== Squalene ==

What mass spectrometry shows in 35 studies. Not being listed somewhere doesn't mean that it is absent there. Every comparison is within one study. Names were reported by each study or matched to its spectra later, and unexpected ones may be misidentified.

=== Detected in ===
* liver (Mus musculus)	6 studies
* heart (Mus musculus)	4 studies
* skeletal muscle (Mus musculus)	3 studies
* heart (Rattus norvegicus)	3 studies
* cerebrospinal fluid (Homo sapiens)	2 studies
* lung (Mus musculus)	2 studies
* feces (Mus musculus)	2 studies
* blood serum (Mus musculus)	2 studies
* liver (Rattus norvegicus)	2 studies
* bulb (Allium sativum)	1 study
* skeletal muscle (Bos taurus)	1 study
* blood plasma (Bos taurus)	1 study
* uterine fluid (Bos taurus)	1 study
* biceps femoris muscle (Canis lupus familiaris)	1 study
* long digital extensor muscle (Canis lupus familiaris)	1 study
* feces (Felis catus)	1 study
* fruit (Fragaria x ananassa)	1 study
* blood plasma (Homo sapiens)	1 study
* scalp (Homo sapiens)	1 study
* blood serum (Homo sapiens)	1 study
* breast milk (Homo sapiens)	1 study
* amniotic fluid (Homo sapiens)	1 study
* rectal tumor (Homo sapiens)	1 study
* HEK293 cells (Homo sapiens)	1 study
* leaf (Lactuca sativa)	1 study
* fruit (Malus domestica)	1 study
* kidney (Mus musculus)	1 study
* gastrocnemius muscle (Mus musculus)	1 study
* heart left ventricle (Mus musculus)	1 study
* blood plasma (Mus musculus)	1 study
* leaf (Ocimum basilicum)	1 study
* duodenum (Rattus norvegicus)	1 study
* ileum (Rattus norvegicus)	1 study
* blood serum (Rattus norvegicus)	1 study
* esophageal epithelium (Rattus norvegicus)	1 study
* fruit (Solanum lycopersicum)	1 study
* cultured cells (Staphylococcus aureus)	1 study
* skeletal muscle (Sus scrofa)	1 study

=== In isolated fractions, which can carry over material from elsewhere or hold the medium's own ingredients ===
* skeletal muscle, mitochondria (Mus musculus)	1 study

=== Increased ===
* human amylin transgenic (HIP) vs wild type, in liver of 1-year-old rats: 5.9× (n=10)

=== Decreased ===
* trauma patients vs healthy volunteers, in serum from adult volunteers vs serum from healthy adult volunteers: 2.6× (n=6)
* R92W-TnT hypertrophic cardiomyopathy mutant vs control, in heart tissue of mice from the R92W-TnT hypertrophic cardiomyopathy model line: 1.9× (n=8)